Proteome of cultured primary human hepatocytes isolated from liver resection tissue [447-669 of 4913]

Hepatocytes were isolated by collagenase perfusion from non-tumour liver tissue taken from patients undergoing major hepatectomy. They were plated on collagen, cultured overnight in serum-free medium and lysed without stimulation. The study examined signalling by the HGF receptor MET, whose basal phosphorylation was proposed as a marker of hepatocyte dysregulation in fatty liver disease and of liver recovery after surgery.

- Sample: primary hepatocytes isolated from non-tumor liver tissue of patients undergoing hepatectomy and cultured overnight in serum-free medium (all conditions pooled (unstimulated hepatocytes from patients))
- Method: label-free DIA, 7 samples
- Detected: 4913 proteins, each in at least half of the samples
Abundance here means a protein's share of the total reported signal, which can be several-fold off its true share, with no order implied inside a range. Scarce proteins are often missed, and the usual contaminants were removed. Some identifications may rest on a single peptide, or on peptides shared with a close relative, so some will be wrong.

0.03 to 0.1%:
- AADAC (Arylacetamide deacetylase)
- ACAT2 (Acetyl-CoA acetyltransferase, cytosolic)
- ACTN4 (Alpha-actinin-4)
- AKR7A2 (Aflatoxin B1 aldehyde reductase member 2)
- ALDOC (Fructose-bisphosphate aldolase C)
- ARHGDIA (Rho GDP-dissociation inhibitor 1)
- ATP1B1 (Sodium/potassium-transporting ATPase subunit beta-1)
- BPHL (Serine hydrolase BPHL)
- CCT3 (T-complex protein 1 subunit gamma)
- CLTC (Clathrin heavy chain 1)
- CLYBL (Citramalyl-CoA lyase, mitochondrial)
- CS (Citrate synthase, mitochondrial)
- CYCS (Cytochrome c)
- CYP1A2 (Cytochrome P450 1A2)
- DDX39B (Spliceosome RNA helicase DDX39B)
- DHRS1 (Dehydrogenase/reductase SDR family member 1)
- DHRS4 (Dehydrogenase/reductase SDR family member 4)
- ECHDC3 (Enoyl-CoA hydratase domain-containing protein 3, mitochondrial)
- ECI2 (Enoyl-CoA delta isomerase 2)
- EEF1G (Elongation factor 1-gamma)
- EFTUD2 (116 kDa U5 small nuclear ribonucleoprotein component)
- EIF5A (Eukaryotic translation initiation factor 5A-1)
- EIF6 (Eukaryotic translation initiation factor 6)
- FGB (Fibrinogen beta chain)
- GART (Trifunctional purine biosynthetic protein adenosine-3)
- GUSB (Beta-glucuronidase)
- H3-7 (Histone H3-7)
- H6PD (GDH/6PGL endoplasmic bifunctional protein)
- HDHD3 (Haloacid dehalogenase-like hydrolase domain-containing protein 3)
- HNRNPC (Heterogeneous nuclear ribonucleoproteins C1/C2)
- HNRNPU (Heterogeneous nuclear ribonucleoprotein U)
- HSD17B8 ((3R)-3-hydroxyacyl-CoA dehydrogenase)
- HSDL2 (Hydroxysteroid dehydrogenase-like protein 2)
- HYOU1 (Hypoxia up-regulated protein 1)
- IQGAP2 (Ras GTPase-activating-like protein IQGAP2)
- LAMP2 (Lysosome-associated membrane glycoprotein 2)
- LASP1 (LIM and SH3 domain protein 1)
- MCCC2 (Methylcrotonoyl-CoA carboxylase beta chain, mitochondrial)
- MLEC (Malectin)
- MOGS (Mannosyl-oligosaccharide glucosidase)
- MYO1C (Unconventional myosin-Ic)
- NDUFA9 (NADH dehydrogenase [ubiquinone] 1 alpha subcomplex subunit 9, mitochondrial)
- NDUFB10 (NADH dehydrogenase [ubiquinone] 1 beta subcomplex subunit 10)
- NIT2 (Omega-amidase NIT2)
- NPM1 (Nucleophosmin)
- PEPD (Xaa-Pro dipeptidase)
- PSMA4 (Proteasome subunit alpha type-4)
- PSMA7 (Proteasome subunit alpha type-7)
- PSMD3 (26S proteasome non-ATPase regulatory subunit 3)
- PTMA (Prothymosin alpha)
- REEP6 (Receptor expression-enhancing protein 6)
- RGN (Regucalcin)
- RPL22 (Large ribosomal subunit protein eL22)
- RPL4 (Large ribosomal subunit protein uL4)
- RPLP1 (Large ribosomal subunit protein P1)
- RPLP2 (Large ribosomal subunit protein P2)
- RPN2 (Dolichyl-diphosphooligosaccharide--protein glycosyltransferase subunit 2)
- RPS13 (Small ribosomal subunit protein uS15)
- RPS15A (Small ribosomal subunit protein uS8)
- RPS4X (Small ribosomal subunit protein eS4, X isoform)
- RRBP1 (Ribosome-binding protein 1)
- SLC25A11 (Mitochondrial 2-oxoglutarate/malate carrier protein)
- SPRYD4 (SPRY domain-containing protein 4)
- SRSF3 (Serine/arginine-rich splicing factor 3)
- STOM (Stomatin)
- TKT (Transketolase)
- TMED10 (Transmembrane emp24 domain-containing protein 10)
- TXNDC17 (Thioredoxin domain-containing protein 17)
- TYMP (Thymidine phosphorylase)
- UBA1 (Ubiquitin-like modifier-activating enzyme 1)
- UROC1 (Urocanate hydratase)
- WDR1 (WD repeat-containing protein 1)
- XDH (Xanthine dehydrogenase/oxidase)

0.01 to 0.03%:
- AASS (Alpha-aminoadipic semialdehyde synthase, mitochondrial)
- ACSL5 (Long-chain-fatty-acid--CoA ligase 5)
- ACSM5 (Acyl-coenzyme A synthetase ACSM5, mitochondrial)
- AGMAT (Guanidino acid hydrolase, mitochondrial)
- AK1 (Adenylate kinase isoenzyme 1)
- ALDH1A3 (Retinaldehyde dehydrogenase 3)
- AMACR (Alpha-methylacyl-CoA racemase)
- ANP32A (Acidic leucine-rich nuclear phosphoprotein 32 family member A)
- APEH (Acylamino-acid-releasing enzyme)
- ARF3/ARF1 (ADP-ribosylation factor 3)
- ARPC4 (Actin-related protein 2/3 complex subunit 4)
- ASPDH (Aspartate dehydrogenase domain-containing protein)
- ATP2A2 (Sarcoplasmic/endoplasmic reticulum calcium ATPase 2)
- ATP5F1E/ATP5F1EP2 (ATP synthase F(1) complex subunit epsilon, mitochondrial)
- BCAP31 (B-cell receptor-associated protein 31)
- C1QBP (Complement component 1 Q subcomponent-binding protein, mitochondrial)
- CAPZA2 (F-actin-capping protein subunit alpha-2)
- CAPZB (F-actin-capping protein subunit beta)
- CCT2 (T-complex protein 1 subunit beta)
- CCT6A (T-complex protein 1 subunit zeta)
- CCT6B (T-complex protein 1 subunit zeta-2)
- CDC42 (Cell division control protein 42 homolog)
- CFAP47 (Cilia- and flagella-associated protein 47)
- CFL2 (Cofilin-2)
- CHCHD3 (MICOS complex subunit MIC19)
- CHDH (Choline dehydrogenase, mitochondrial)
- CISD1 (CDGSH iron-sulfur domain-containing protein 1)
- CKAP4 (Cytoskeleton-associated protein 4)
- CLIC1 (Chloride intracellular channel protein 1)
- COPA (Coatomer subunit alpha)
- CPT2 (Carnitine O-palmitoyltransferase 2, mitochondrial)
- CYB5R3 (NADH-cytochrome b5 reductase 3)
- CYP2E1 (Cytochrome P450 2E1)
- DEFA1/DEFA3 (Neutrophil defensin 1)
- DHCR7 (7-dehydrocholesterol reductase)
- DHRS7 (Dehydrogenase/reductase SDR family member 7)
- EBP (3-beta-hydroxysteroid-Delta(8),Delta(7)-isomerase)
- EEF1B2 (Elongation factor 1-beta)
- ENO3 (Beta-enolase)
- ETHE1 (Persulfide dioxygenase ETHE1, mitochondrial)
- FAM162A (Protein FAM162A)
- FGG (Fibrinogen gamma chain)
- FTL (Ferritin light chain)
- GCHFR (GTP cyclohydrolase 1 feedback regulatory protein)
- GCLC (Glutamate--cysteine ligase catalytic subunit)
- GFUS (GDP-L-fucose synthase)
- GLRX3 (Glutaredoxin-3)
- GLYCTK (Glycerate kinase)
- GPX1 (Glutathione peroxidase 1)
- GSR (Glutathione reductase, mitochondrial)
- GSS (Glutathione synthetase)
- GSTZ1 (Maleylacetoacetate isomerase)
- GYS2 (Glycogen [starch] synthase, liver)
- H1-0 (Histone H1.0)
- HAL (Histidine ammonia-lyase)
- HINT2 (Adenosine 5'-monophosphoramidase HINT2)
- HNMT (Histamine N-methyltransferase)
- IMMT (MICOS complex subunit MIC60)
- IMPDH2 (Inosine-5'-monophosphate dehydrogenase 2)
- ISOC1 (Isochorismatase domain-containing protein 1)
- ISOC2 (Isochorismatase domain-containing protein 2)
- ITGB1 (Integrin beta-1)
- LDHD (Probable D-lactate dehydrogenase, mitochondrial)
- LRRC59 (Leucine-rich repeat-containing protein 59)
- LSS (Lanosterol synthase)
- MCCC1 (Methylcrotonoyl-CoA carboxylase subunit alpha, mitochondrial)
- MCFD2 (Multiple coagulation factor deficiency protein 2)
- MPC2 (Mitochondrial pyruvate carrier 2)
- MYDGF (Myeloid-derived growth factor)
- NDUFA13 (NADH dehydrogenase [ubiquinone] 1 alpha subcomplex subunit 13)
- NDUFA8 (NADH dehydrogenase [ubiquinone] 1 alpha subcomplex subunit 8)
- NDUFB9 (NADH dehydrogenase [ubiquinone] 1 beta subcomplex subunit 9)
- NDUFS3 (NADH dehydrogenase [ubiquinone] iron-sulfur protein 3, mitochondrial)
- NDUFS5 (NADH dehydrogenase [ubiquinone] iron-sulfur protein 5)
- NDUFV2 (NADH dehydrogenase [ubiquinone] flavoprotein 2, mitochondrial)
- NHERF1 (Na(+)/H(+) exchange regulatory cofactor NHE-RF1)
- NUDT5 (ADP-sugar pyrophosphatase)
- OCIAD1 (OCIA domain-containing protein 1)
- OGDH (2-oxoglutarate dehydrogenase complex component E1)
- PCCA (Propionyl-CoA carboxylase alpha chain, mitochondrial)
- PCYT2 (Ethanolamine-phosphate cytidylyltransferase)
- PDIA5 (Protein disulfide-isomerase A5)
- PDLIM5 (PDZ and LIM domain protein 5)
- PECR (Peroxisomal trans-2-enoyl-CoA reductase)
- PGK2 (Phosphoglycerate kinase 2)
- PGLS (6-phosphogluconolactonase)
- PHYH (Phytanoyl-CoA dioxygenase, peroxisomal)
- PHYHIP (Phytanoyl-CoA hydroxylase-interacting protein)
- PLIN2 (Perilipin-2)
- PMPCB (Mitochondrial-processing peptidase subunit beta)
- PPA1 (Inorganic pyrophosphatase)
- PSMA6 (Proteasome subunit alpha type-6)
- PSMB6 (Proteasome subunit beta type-6)
- PTGES3 (Prostaglandin E synthase 3)
- RAB11B (Ras-related protein Rab-11B)
- RAC1 (Ras-related C3 botulinum toxin substrate 1)
- RBP4 (Retinol-binding protein 4)
- RNH1 (Ribonuclease inhibitor)
- RPL11 (Large ribosomal subunit protein uL5)
- RPL17 (Large ribosomal subunit protein uL22)
- RPL19 (Large ribosomal subunit protein eL19)
- RPL26 (Large ribosomal subunit protein uL24)
- RPL3 (Large ribosomal subunit protein uL3)
- RPL30 (Large ribosomal subunit protein eL30)
- RPL36 (Large ribosomal subunit protein eL36)
- RPL5 (Large ribosomal subunit protein uL18)
- RPL8 (Large ribosomal subunit protein uL2)
- RPL9 (Large ribosomal subunit protein uL6)
- RPLP0 (Large ribosomal subunit protein uL10)
- RPS12 (Small ribosomal subunit protein eS12)
- RPS14 (Small ribosomal subunit protein uS11)
- RPS19 (Small ribosomal subunit protein eS19)
- RPS20 (Small ribosomal subunit protein uS10)
- RPS28 (Small ribosomal subunit protein eS28)
- RPS5 (40S ribosomal protein S5)
- RPS6 (Small ribosomal subunit protein eS6)
- RPS7 (Small ribosomal subunit protein eS7)
- SARS1 (Serine--tRNA ligase, cytoplasmic)
- SEPHS2 (Selenide, water dikinase 2)
- SLC25A10 (Mitochondrial dicarboxylate carrier)
- SLC25A4 (ADP/ATP translocase 1)
- SPR (Sepiapterin reductase)
- SPTAN1 (Spectrin alpha chain, non-erythrocytic 1)
- SPTBN1 (Spectrin beta chain, non-erythrocytic 1)
- SRSF1 (Serine/arginine-rich splicing factor 1)
- SSBP1 (Single-stranded DNA-binding protein, mitochondrial)
- STARD10 (START domain-containing protein 10)
- STIP1 (Stress-induced-phosphoprotein 1)
- STOML2 (Stomatin-like protein 2, mitochondrial)
- STT3A (Dolichyl-diphosphooligosaccharide--protein glycosyltransferase subunit STT3A)
- SUOX (Sulfite oxidase, mitochondrial)
- SYNCRIP (Heterogeneous nuclear ribonucleoprotein Q)
- TAMM41 (Phosphatidate cytidylyltransferase, mitochondrial)
- TCP1 (T-complex protein 1 subunit alpha)
- TECTA (Alpha-tectorin)
- TMED9 (Transmembrane emp24 domain-containing protein 9)
- TMEM205 (Transmembrane protein 205)
- TMT1B (Thiol S-methyltransferase TMT1B)
- TPM3 (Tropomyosin alpha-3 chain)
- TPM4 (Tropomyosin alpha-4 chain)
- TRAP1 (Heat shock protein 75 kDa, mitochondrial)
- TTC38 (Tetratricopeptide repeat protein 38)
- UBE2N (Ubiquitin-conjugating enzyme E2 N)
- UGT1A1 (UDP-glucuronosyltransferase 1A1)
- UQCRQ (Cytochrome b-c1 complex subunit 8)
- VAPA (Vesicle-associated membrane protein-associated protein A)
- VDAC3 (Non-selective voltage-gated ion channel VDAC3)
- VIM (Vimentin)
- VTN (Vitronectin)
- YRDC (Threonylcarbamoyl-AMP synthase)